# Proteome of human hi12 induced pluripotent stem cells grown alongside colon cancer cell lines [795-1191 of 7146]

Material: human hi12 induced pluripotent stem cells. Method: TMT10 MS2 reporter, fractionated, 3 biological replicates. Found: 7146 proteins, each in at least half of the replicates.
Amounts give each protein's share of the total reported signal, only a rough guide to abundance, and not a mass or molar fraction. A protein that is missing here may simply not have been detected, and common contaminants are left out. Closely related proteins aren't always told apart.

795. DHX36 – ATP-dependent DNA/RNA helicase DHX36  300 ppm
796. LRPAP1 – Alpha-2-macroglobulin receptor-associated protein  300 ppm
797. TBCD – Tubulin-specific chaperone D  300 ppm
798. ADD2 – Beta-adducin  300 ppm
799. SOD1 – Superoxide dismutase [Cu-Zn]  300 ppm
800. PXN – Paxillin  290 ppm
801. GOLGA3 – Golgin subfamily A member 3  290 ppm
802. DDX39B – Spliceosome RNA helicase DDX39B  290 ppm
803. NUP214 – Nuclear pore complex protein Nup214  290 ppm
804. RPL18A – Large ribosomal subunit protein eL20  290 ppm
805. PRDX6 – Peroxiredoxin-6  290 ppm
806. SRSF9 – Serine/arginine-rich splicing factor 9  290 ppm
807. PUM3 – Pumilio homolog 3  290 ppm
808. NFXL1 – NF-X1-type zinc finger protein NFXL1  290 ppm
809. LRRC40 – Leucine-rich repeat-containing protein 40  290 ppm
810. UPF2 – Regulator of nonsense transcripts 2  290 ppm
811. OGT – UDP-N-acetylglucosamine--peptide N-acetylglucosaminyltransferase 110 kDa subunit  290 ppm
812. RBM6 – RNA-binding protein 6  290 ppm
813. CRMP1 – Dihydropyrimidinase-related protein 1  290 ppm
814. LYAR – Cell growth-regulating nucleolar protein  290 ppm
815. GRIPAP1 – GRIP1-associated protein 1  290 ppm
816. DNAJA1 – DnaJ homolog subfamily A member 1  290 ppm
817. SERPINB9 – Serpin B9  290 ppm
818. AP3B1 – AP-3 complex subunit beta-1  290 ppm
819. RBM26 – RNA-binding protein 26  290 ppm
820. TSR1 – Pre-rRNA-processing protein TSR1 homolog  290 ppm
821. PPFIA1 – Liprin-alpha-1  290 ppm
822. ANK3 – Ankyrin-3  290 ppm
823. CDC42BPB – Serine/threonine-protein kinase MRCK beta  290 ppm
824. CENPE – Centromere-associated protein E  290 ppm
825. RPL28 – Large ribosomal subunit protein eL28  290 ppm
826. CRNKL1 – Crooked neck-like protein 1  290 ppm
827. SPECC1 – Cytospin-B  290 ppm
828. RRAS2 – Ras-related protein R-Ras2  290 ppm
829. PSAP – Prosaposin  290 ppm
830. SET/SETSIP – Protein SET  290 ppm
831. RALY – RNA-binding protein Raly  290 ppm
832. RBM10 – RNA-binding protein 10  290 ppm
833. HOOK1 – Protein Hook homolog 1  290 ppm
834. PARD3 – Partitioning defective 3 homolog  290 ppm
835. ELAC2 – Zinc phosphodiesterase ELAC protein 2  290 ppm
836. LSS – Lanosterol synthase  290 ppm
837. CDH1 – Cadherin-1  290 ppm
838. BOP1 – Ribosome biogenesis protein BOP1  290 ppm
839. VDAC2 – Non-selective voltage-gated ion channel VDAC2  290 ppm
840. SNW1 – SNW domain-containing protein 1  290 ppm
841. CUL2 – Cullin-2  290 ppm
842. SETDB1 – Histone-lysine N-methyltransferase SETDB1  290 ppm
843. GOLM1 – Golgi membrane protein 1  290 ppm
844. SLC25A13 – Electrogenic aspartate/glutamate antiporter SLC25A13, mitochondrial  290 ppm
845. FUS – RNA-binding protein FUS  290 ppm
846. CEBPZ – CCAAT/enhancer-binding protein zeta  290 ppm
847. ITGAV – Integrin alpha-V  290 ppm
848. PUS1 – Pseudouridylate synthase 1 homolog  290 ppm
849. TMF1 – TATA element modulatory factor  290 ppm
850. KIF2A – Kinesin-like protein KIF2A  280 ppm
851. LDHA – L-lactate dehydrogenase A chain  280 ppm
852. OGDH – 2-oxoglutarate dehydrogenase complex component E1  280 ppm
853. BCAP31 – B-cell receptor-associated protein 31  280 ppm
854. RPL31 – Large ribosomal subunit protein eL31  280 ppm
855. CUL4B – Cullin-4B  280 ppm
856. PTMA – Prothymosin alpha  280 ppm
857. WAPL – Wings apart-like protein homolog  280 ppm
858. CBX5 – Chromobox protein homolog 5  280 ppm
859. PDLIM5 – PDZ and LIM domain protein 5  280 ppm
860. COIL – Coilin  280 ppm
861. RRP1 – Ribosomal RNA processing protein 1 homolog A  280 ppm
862. SORT1 – Sortilin  280 ppm
863. FHL1 – Four and a half LIM domains protein 1  280 ppm
864. SPART – Spartin  280 ppm
865. FANCI – Fanconi anemia group I protein  280 ppm
866. JPT2 – Jupiter microtubule associated homolog 2  280 ppm
867. TXLNG – Gamma-taxilin  280 ppm
868. RACK1 – Small ribosomal subunit protein RACK1  280 ppm
869. ANXA3 – Annexin A3  280 ppm
870. ERH – Enhancer of rudimentary homolog  280 ppm
871. PKP2 – Plakophilin-2  280 ppm
872. NSD1 – Histone-lysine N-methyltransferase, H3 lysine-36 specific  280 ppm
873. CENPH – Centromere protein H  280 ppm
874. KIF14 – Kinesin-like protein KIF14  280 ppm
875. SCAF1 – Splicing factor, arginine/serine-rich 19  280 ppm
876. HERC2 – E3 ubiquitin-protein ligase HERC2  280 ppm
877. IDE – Insulin-degrading enzyme  280 ppm
878. ACO2 – Aconitate hydratase, mitochondrial  280 ppm
879. JUP – Junction plakoglobin  280 ppm
880. SNX2 – Sorting nexin-2  280 ppm
881. ESYT1 – Extended synaptotagmin-1  280 ppm
882. ALMS1 – Centrosome-associated protein ALMS1  280 ppm
883. ZC3H14 – Zinc finger CCCH domain-containing protein 14  280 ppm
884. ELAVL1 – ELAV-like protein 1  280 ppm
885. ATF7IP – Activating transcription factor 7-interacting protein 1  280 ppm
886. EIF4A3 – Eukaryotic initiation factor 4A-III  280 ppm
887. PPIL4 – Peptidyl-prolyl cis-trans isomerase-like 4  280 ppm
888. TAF15 – TATA-binding protein-associated factor 2N  280 ppm
889. CEP131 – Centrosomal protein of 131 kDa  280 ppm
890. PSMA6 – Proteasome subunit alpha type-6  270 ppm
891. COPB1 – Coatomer subunit beta  270 ppm
892. CALU – Calumenin  270 ppm
893. CIAPIN1 – Anamorsin  270 ppm
894. WASHC2C – WASH complex subunit 2C  270 ppm
895. CIP2A – Protein CIP2A  270 ppm
896. HARS1 – Histidine--tRNA ligase, cytoplasmic  270 ppm
897. NOTCH3 – Neurogenic locus notch homolog protein 3  270 ppm
898. WDR43 – WD repeat-containing protein 43  270 ppm
899. PALM2AKAP2 – PALM2-AKAP2 fusion protein  270 ppm
900. NUFIP2 – FMR1-interacting protein NUFIP2  270 ppm
901. BUB3 – Mitotic checkpoint protein BUB3  270 ppm
902. TEX10 – Testis-expressed protein 10  270 ppm
903. CHCHD3 – MICOS complex subunit MIC19  270 ppm
904. ATP5PD – ATP synthase peripheral stalk subunit d, mitochondrial  270 ppm
905. HMGN2 – Non-histone chromosomal protein HMG-17  270 ppm
906. DAB2IP – Disabled homolog 2-interacting protein  270 ppm
907. AIMP2 – Aminoacyl tRNA synthase complex-interacting multifunctional protein 2  270 ppm
908. CSTF2T – Cleavage stimulation factor subunit 2 tau variant  270 ppm
909. TP53BP1 – TP53-binding protein 1  270 ppm
910. FDPS – Farnesyl pyrophosphate synthase  270 ppm
911. HNRNPAB – Heterogeneous nuclear ribonucleoprotein A/B  270 ppm
912. HNRNPH3 – Heterogeneous nuclear ribonucleoprotein H3  270 ppm
913. SEC24D – Protein transport protein Sec24D  270 ppm
914. TAGLN2 – Transgelin-2  270 ppm
915. CDK12 – Cyclin-dependent kinase 12  270 ppm
916. ZC3H11A – Zinc finger CCCH domain-containing protein 11A  270 ppm
917. LTN1 – E3 ubiquitin-protein ligase listerin  270 ppm
918. COPG1 – Coatomer subunit gamma-1  270 ppm
919. WDR33 – pre-mRNA 3' end processing protein WDR33  270 ppm
920. SNX5 – Sorting nexin-5  270 ppm
921. RPL26 – Large ribosomal subunit protein uL24  270 ppm
922. ERLIN2 – Erlin-2  270 ppm
923. CYP51A1 – Lanosterol 14-alpha demethylase  270 ppm
924. SMS – Spermine synthase  270 ppm
925. ARHGAP1 – Rho GTPase-activating protein 1  270 ppm
926. RPL35 – Large ribosomal subunit protein uL29  270 ppm
927. MYO9B – Unconventional myosin-IXb  270 ppm
928. HSPA1B/HSPA1A – Heat shock 70 kDa protein 1B  270 ppm
929. MAPRE1 – Microtubule-associated protein RP/EB family member 1  270 ppm
930. ANKLE2 – Ankyrin repeat and LEM domain-containing protein 2  260 ppm
931. PSMA3 – Proteasome subunit alpha type-3  260 ppm
932. YTHDC1 – YTH domain-containing protein 1  260 ppm
933. DDX54 – ATP-dependent RNA helicase DDX54  260 ppm
934. DKC1 – H/ACA ribonucleoprotein complex subunit DKC1  260 ppm
935. SLMAP – Sarcolemmal membrane-associated protein  260 ppm
936. POLR1A – DNA-directed RNA polymerase I subunit RPA1  260 ppm
937. RABGAP1 – Rab GTPase-activating protein 1  260 ppm
938. CAPN1 – Calpain-1 catalytic subunit  260 ppm
939. RAB3GAP2 – Rab3 GTPase-activating protein non-catalytic subunit  260 ppm
940. ESRP1 – Epithelial splicing regulatory protein 1  260 ppm
941. WBP11 – WW domain-binding protein 11  260 ppm
942. PHB1 – Prohibitin 1  260 ppm
943. ZC3H13 – Zinc finger CCCH domain-containing protein 13  260 ppm
944. PUS7 – Pseudouridylate synthase 7 homolog  260 ppm
945. MTOR – Serine/threonine-protein kinase mTOR  260 ppm
946. CLDN6 – Claudin-6  260 ppm
947. PGM1 – Phosphoglucomutase-1  260 ppm
948. DTL – Denticleless protein homolog  260 ppm
949. DNM2 – Dynamin-2  260 ppm
950. FTSJ3 – pre-rRNA 2'-O-ribose RNA methyltransferase FTSJ3  260 ppm
951. UBXN7 – UBX domain-containing protein 7  260 ppm
952. ANXA11 – Annexin A11  260 ppm
953. NSFL1C – NSFL1 cofactor p47  260 ppm
954. FABP3 – Fatty acid-binding protein, heart  260 ppm
955. EIF3G – Eukaryotic translation initiation factor 3 subunit G  260 ppm
956. ACAT2 – Acetyl-CoA acetyltransferase, cytosolic  260 ppm
957. IGF2BP2 – Insulin-like growth factor 2 mRNA-binding protein 2  260 ppm
958. CACYBP – Calcyclin-binding protein  260 ppm
959. SNX6 – Sorting nexin-6  260 ppm
960. TUBB – Tubulin beta chain  260 ppm
961. RANBP1 – Ran-specific GTPase-activating protein  260 ppm
962. QKI – KH domain-containing RNA-binding protein QKI  260 ppm
963. TIAL1 – Nucleolysin TIAR  260 ppm
964. STAG2 – Cohesin subunit SA-2  260 ppm
965. SEC63 – Translocation protein SEC63 homolog  260 ppm
966. PSME3 – Proteasome activator complex subunit 3  260 ppm
967. LAP3 – Cytosol aminopeptidase  260 ppm
968. SCRIB – Protein scribble homolog  260 ppm
969. CHMP2B – Charged multivesicular body protein 2b  260 ppm
970. THYN1 – Thymocyte nuclear protein 1  260 ppm
971. CHD7 – Chromodomain-helicase-DNA-binding protein 7  260 ppm
972. ATP6V1A – V-type proton ATPase catalytic subunit A  260 ppm
973. ITGB5 – Integrin beta-5  260 ppm
974. CDK11B – Cyclin-dependent kinase 11B  260 ppm
975. TTC39C – Tetratricopeptide repeat protein 39C  260 ppm
976. CDK1 – Cyclin-dependent kinase 1  260 ppm
977. ACOT7 – Cytosolic acyl coenzyme A thioester hydrolase  260 ppm
978. NCAPG – Condensin complex subunit 3  260 ppm
979. STAT3 – Signal transducer and activator of transcription 3  260 ppm
980. PRDX3 – Thioredoxin-dependent peroxide reductase, mitochondrial  260 ppm
981. ZNF106 – Zinc finger protein 106  260 ppm
982. ATXN2 – Ataxin-2  260 ppm
983. UTP15 – U3 small nucleolar RNA-associated protein 15 homolog  260 ppm
984. MPHOSPH10 – U3 small nucleolar ribonucleoprotein protein MPP10  260 ppm
985. TAX1BP1 – Tax1-binding protein 1  260 ppm
986. WDR44 – WD repeat-containing protein 44  250 ppm
987. EDF1 – Endothelial differentiation-related factor 1  250 ppm
988. KIF5C – Kinesin heavy chain isoform 5C  250 ppm
989. WDR70 – WD repeat-containing protein 70  250 ppm
990. RO60 – RNA-binding protein RO60  250 ppm
991. IWS1 – Protein IWS1 homolog  250 ppm
992. MT1G – Metallothionein-1G  250 ppm
993. MAGI1 – Membrane-associated guanylate kinase, WW and PDZ domain-containing protein 1  250 ppm
994. CNOT3 – CCR4-NOT transcription complex subunit 3  250 ppm
995. EHMT2 – Histone-lysine N-methyltransferase EHMT2  250 ppm
996. RAB6A – Ras-related protein Rab-6A  250 ppm
997. ITPR3 – Inositol 1,4,5-trisphosphate-gated calcium channel ITPR3  250 ppm
998. FKBP8 – Peptidyl-prolyl cis-trans isomerase FKBP8  250 ppm
999. NOM1 – Nucleolar MIF4G domain-containing protein 1  250 ppm
1000. RBM27 – RNA-binding protein 27  250 ppm
1001. CXADR – Coxsackievirus and adenovirus receptor  250 ppm
1002. MICAL1 – [F-actin]-monooxygenase MICAL1  250 ppm
1003. VAPA – Vesicle-associated membrane protein-associated protein A  250 ppm
1004. SRSF7 – Serine/arginine-rich splicing factor 7  250 ppm
1005. TCF20 – Transcription factor 20  250 ppm
1006. SPARC – SPARC  250 ppm
1007. RTN4 – Reticulon-4  250 ppm
1008. SKIC3 – Superkiller complex protein 3  250 ppm
1009. P3H1 – Prolyl 3-hydroxylase 1  250 ppm
1010. SPAG5 – Sperm-associated antigen 5  250 ppm
1011. YTHDC2 – 3'-5' RNA helicase YTHDC2  250 ppm
1012. ISYNA1 – Inositol-3-phosphate synthase 1  250 ppm
1013. RECQL – ATP-dependent DNA helicase Q1  250 ppm
1014. GSR – Glutathione reductase, mitochondrial  250 ppm
1015. UGDH – UDP-glucose 6-dehydrogenase  250 ppm
1016. RBBP4 – Histone-binding protein RBBP4  250 ppm
1017. SCFD1 – Sec1 family domain-containing protein 1  250 ppm
1018. IARS2 – Isoleucine--tRNA ligase, mitochondrial  250 ppm
1019. RPL23A – Large ribosomal subunit protein uL23  250 ppm
1020. UHRF1 – E3 ubiquitin-protein ligase UHRF1  250 ppm
1021. RNF214 – RING finger protein 214  250 ppm
1022. TWF2 – Twinfilin-2  250 ppm
1023. MYO1E – Unconventional myosin-Ie  250 ppm
1024. PPID – Peptidyl-prolyl cis-trans isomerase D  250 ppm
1025. TTC27 – Tetratricopeptide repeat protein 27  250 ppm
1026. RPL12 – Large ribosomal subunit protein uL11  250 ppm
1027. TXLNA – Alpha-taxilin  250 ppm
1028. EIF1AX – Eukaryotic translation initiation factor 1A, X-chromosomal  250 ppm
1029. HAUS6 – HAUS augmin-like complex subunit 6  250 ppm
1030. TSNAX – Translin-associated protein X  250 ppm
1031. ARHGAP35 – Rho GTPase-activating protein 35  250 ppm
1032. TGOLN2 – Trans-Golgi network integral membrane protein 2  250 ppm
1033. NAV1 – Neuron navigator 1  250 ppm
1034. SRRM1 – Serine/arginine repetitive matrix protein 1  250 ppm
1035. PBDC1 – Protein PBDC1  250 ppm
1036. MOB4 – MOB-like protein phocein  250 ppm
1037. LMO7 – LIM domain only protein 7  250 ppm
1038. IPO9 – Importin-9  250 ppm
1039. RBM34 – RNA-binding protein 34  250 ppm
1040. NUP210 – Nuclear pore membrane glycoprotein 210  250 ppm
1041. MAT2A – S-adenosylmethionine synthase isoform type-2  250 ppm
1042. CTBP1 – C-terminal-binding protein 1  250 ppm
1043. ALDOC – Fructose-bisphosphate aldolase C  250 ppm
1044. SPEN – Msx2-interacting protein  250 ppm
1045. FUBP3 – Far upstream element-binding protein 3  240 ppm
1046. SORL1 – Sortilin-related receptor  240 ppm
1047. STK24 – Serine/threonine-protein kinase 24  240 ppm
1048. NUP133 – Nuclear pore complex protein Nup133  240 ppm
1049. RPS28 – Small ribosomal subunit protein eS28  240 ppm
1050. RPL14 – Large ribosomal subunit protein eL14  240 ppm
1051. PPWD1 – Peptidylprolyl isomerase domain and WD repeat-containing protein 1  240 ppm
1052. PPP6R3 – Serine/threonine-protein phosphatase 6 regulatory subunit 3  240 ppm
1053. ABCF3 – ATP-binding cassette sub-family F member 3  240 ppm
1054. ILK – Scaffold protein ILK  240 ppm
1055. POLR1B – DNA-directed RNA polymerase I subunit RPA2  240 ppm
1056. AIFM1 – Apoptosis-inducing factor 1, mitochondrial  240 ppm
1057. CORO1C – Coronin-1C  240 ppm
1058. THUMPD1 – THUMP domain-containing protein 1  240 ppm
1059. PXDN – Peroxidasin homolog  240 ppm
1060. PSMD13 – 26S proteasome non-ATPase regulatory subunit 13  240 ppm
1061. DEK – Protein DEK  240 ppm
1062. CHEK1 – Serine/threonine-protein kinase Chk1  240 ppm
1063. GAK – Cyclin-G-associated kinase  240 ppm
1064. PGM3 – Phosphoacetylglucosamine mutase  240 ppm
1065. NSDHL – Sterol-4-alpha-carboxylate 3-dehydrogenase, decarboxylating  240 ppm
1066. OSBP – Oxysterol-binding protein 1  240 ppm
1067. FH – Fumarate hydratase, mitochondrial  240 ppm
1068. VPS35 – Vacuolar protein sorting-associated protein 35  240 ppm
1069. RBM19 – Probable RNA-binding protein 19  240 ppm
1070. F11R – Junctional adhesion molecule A  240 ppm
1071. CLTA – Clathrin light chain A  240 ppm
1072. RPL19 – Large ribosomal subunit protein eL19  240 ppm
1073. GOLGA5 – Golgin subfamily A member 5  240 ppm
1074. DSTN – Destrin  240 ppm
1075. MARCKS – Myristoylated alanine-rich C-kinase substrate  240 ppm
1076. SDAD1 – Protein SDA1 homolog  240 ppm
1077. EIF3I – Eukaryotic translation initiation factor 3 subunit I  240 ppm
1078. SKA3 – Spindle and kinetochore-associated protein 3  240 ppm
1079. NUP160 – Nuclear pore complex protein Nup160  240 ppm
1080. TBC1D4 – TBC1 domain family member 4  240 ppm
1081. SCD – Stearoyl-CoA desaturase  240 ppm
1082. SMPD4 – Sphingomyelin phosphodiesterase 4  240 ppm
1083. SMU1 – WD40 repeat-containing protein SMU1  240 ppm
1084. ALDH9A1 – 4-trimethylaminobutyraldehyde dehydrogenase  240 ppm
1085. PREP – Prolyl endopeptidase  240 ppm
1086. EIF2A – Eukaryotic translation initiation factor 2A  240 ppm
1087. HNRNPA0 – Heterogeneous nuclear ribonucleoprotein A0  240 ppm
1088. C19orf53 – Leydig cell tumor 10 kDa protein homolog  240 ppm
1089. AGPS – Alkyldihydroxyacetonephosphate synthase, peroxisomal  240 ppm
1090. ARAP1 – Arf-GAP with Rho-GAP domain, ANK repeat and PH domain-containing protein 1  240 ppm
1091. PRMT5 – Protein arginine N-methyltransferase 5  240 ppm
1092. SMG1 – Serine/threonine-protein kinase SMG1  240 ppm
1093. FBL – rRNA 2'-O-methyltransferase fibrillarin  240 ppm
1094. GPATCH4 – G patch domain-containing protein 4  240 ppm
1095. ANXA7 – Annexin A7  240 ppm
1096. LETM1 – Mitochondrial proton/calcium exchanger protein  240 ppm
1097. RBM39 – RNA-binding protein 39  240 ppm
1098. GGCT – Gamma-glutamylcyclotransferase  240 ppm
1099. PDXDC1 – Pyridoxal-dependent decarboxylase domain-containing protein 1  240 ppm
1100. TBC1D15 – TBC1 domain family member 15  240 ppm
1101. HGS – Hepatocyte growth factor-regulated tyrosine kinase substrate  240 ppm
1102. SPTBN2 – Spectrin beta chain, non-erythrocytic 2  240 ppm
1103. ALDH18A1 – Delta-1-pyrroline-5-carboxylate synthase  240 ppm
1104. MYL6 – Myosin light polypeptide 6  240 ppm
1105. ST13/ST13P5 – Hsc70-interacting protein  240 ppm
1106. BTAF1 – TATA-binding protein-associated factor 172  240 ppm
1107. THOP1 – Thimet oligopeptidase  240 ppm
1108. UFL1 – E3 UFM1-protein ligase 1  240 ppm
1109. PMPCB – Mitochondrial-processing peptidase subunit beta  240 ppm
1110. PAPSS1 – Bifunctional 3'-phosphoadenosine 5'-phosphosulfate synthase 1  240 ppm
1111. SOX2 – Transcription factor SOX-2  240 ppm
1112. TLN2 – Talin-2  240 ppm
1113. PSMD4 – 26S proteasome non-ATPase regulatory subunit 4  240 ppm
1114. FRG1 – Protein FRG1  240 ppm
1115. CPSF6 – Cleavage and polyadenylation specificity factor subunit 6  230 ppm
1116. EML4 – Echinoderm microtubule-associated protein-like 4  230 ppm
1117. UQCRC2 – Cytochrome b-c1 complex subunit 2, mitochondrial  230 ppm
1118. HSPG2 – Basement membrane-specific heparan sulfate proteoglycan core protein  230 ppm
1119. EBNA1BP2 – Probable rRNA-processing protein EBP2  230 ppm
1120. PWP1 – Periodic tryptophan protein 1 homolog  230 ppm
1121. IPO4 – Importin-4  230 ppm
1122. PLIN3 – Perilipin-3  230 ppm
1123. NCKAP1 – Nck-associated protein 1  230 ppm
1124. SNRPD2 – Small nuclear ribonucleoprotein Sm D2  230 ppm
1125. RRM1 – Ribonucleoside-diphosphate reductase large subunit  230 ppm
1126. CEP290 – Centrosomal protein of 290 kDa  230 ppm
1127. CNOT2 – CCR4-NOT transcription complex subunit 2  230 ppm
1128. NXF1 – Nuclear RNA export factor 1  230 ppm
1129. SAP18 – Histone deacetylase complex subunit SAP18  230 ppm
1130. ARGLU1 – Arginine and glutamate-rich protein 1  230 ppm
1131. KDM1A – Lysine-specific histone demethylase 1A  230 ppm
1132. RPL15 – Large ribosomal subunit protein eL15  230 ppm
1133. CTR9 – RNA polymerase-associated protein CTR9 homolog  230 ppm
1134. MPRIP – Myosin phosphatase Rho-interacting protein  230 ppm
1135. PCDH1 – Protocadherin-1  230 ppm
1136. PARN – Poly(A)-specific ribonuclease PARN  230 ppm
1137. ANXA1 – Annexin A1  230 ppm
1138. LSM14A – Protein LSM14 homolog A  230 ppm
1139. IVD – Isovaleryl-CoA dehydrogenase, mitochondrial  230 ppm
1140. SACM1L – Phosphatidylinositol-3-phosphatase SAC1  230 ppm
1141. DNAJC8 – DnaJ homolog subfamily C member 8  230 ppm
1142. NUP88 – Nuclear pore complex protein Nup88  230 ppm
1143. FAM136A – Protein FAM136A  230 ppm
1144. CSTF3 – Cleavage stimulation factor subunit 3  230 ppm
1145. CTNNBL1 – Beta-catenin-like protein 1  230 ppm
1146. PPP2R2A – Serine/threonine-protein phosphatase 2A 55 kDa regulatory subunit B alpha isoform  230 ppm
1147. PPM1B – Protein phosphatase 1B  230 ppm
1148. PAF1 – RNA polymerase II-associated factor 1 homolog  230 ppm
1149. H1-4 – Histone H1.4  230 ppm
1150. CDCA2 – Cell division cycle-associated protein 2  230 ppm
1151. NCOA5 – Nuclear receptor coactivator 5  230 ppm
1152. SLC25A3 – Solute carrier family 25 member 3  230 ppm
1153. SUCLA2 – Succinate--CoA ligase [ADP-forming] subunit beta, mitochondrial  230 ppm
1154. THOC1 – THO complex subunit 1  230 ppm
1155. EIF5A/EIF5AL1 – Eukaryotic translation initiation factor 5A-1  230 ppm
1156. PHF6 – PHD finger protein 6  230 ppm
1157. ACTR3 – Actin-related protein 3  230 ppm
1158. ZNF217 – Zinc finger protein 217  230 ppm
1159. ACAA2 – 3-ketoacyl-CoA thiolase, mitochondrial  230 ppm
1160. FEN1 – Flap endonuclease 1  230 ppm
1161. PTCD3 – Small ribosomal subunit protein mS39  230 ppm
1162. H1-3 – Histone H1.3  230 ppm
1163. SNU13 – NHP2-like protein 1  230 ppm
1164. COTL1 – Coactosin-like protein  230 ppm
1165. SLC4A1AP – Kanadaptin  230 ppm
1166. ARFGAP2 – ADP-ribosylation factor GTPase-activating protein 2  230 ppm
1167. PML – Protein PML  230 ppm
1168. CTTNBP2NL – CTTNBP2 N-terminal-like protein  230 ppm
1169. TXNL1 – Thioredoxin-like protein 1  230 ppm
1170. ZCCHC3 – Zinc finger CCHC domain-containing protein 3  230 ppm
1171. SEH1L – Nucleoporin SEH1  230 ppm
1172. RAB3GAP1 – Rab3 GTPase-activating protein catalytic subunit  230 ppm
1173. IPO7 – Importin-7  230 ppm
1174. SETX – Probable helicase senataxin  230 ppm
1175. RBM22 – Pre-mRNA-splicing factor RBM22  230 ppm
1176. LBR – Delta(14)-sterol reductase LBR  230 ppm
1177. FLOT2 – Flotillin-2  230 ppm
1178. G6PD – Glucose-6-phosphate 1-dehydrogenase  230 ppm
1179. PHLDB1 – Pleckstrin homology-like domain family B member 1  220 ppm
1180. MRPS15 – Small ribosomal subunit protein uS15m  220 ppm
1181. ECT2 – Protein ECT2  220 ppm
1182. INTS13 – Integrator complex subunit 13  220 ppm
1183. DYNC1LI1 – Cytoplasmic dynein 1 light intermediate chain 1  220 ppm
1184. EXOC8 – Exocyst complex component 8  220 ppm
1185. LARP4 – La-related protein 4  220 ppm
1186. TTF2 – Transcription termination factor 2  220 ppm
1187. NOP53 – Ribosome biogenesis protein NOP53  220 ppm
1188. WDR12 – Ribosome biogenesis protein WDR12  220 ppm
1189. FBLIM1 – Filamin-binding LIM protein 1  220 ppm
1190. CDC42 – Cell division control protein 42 homolog  220 ppm
1191. ANKFY1 – Rabankyrin-5  220 ppm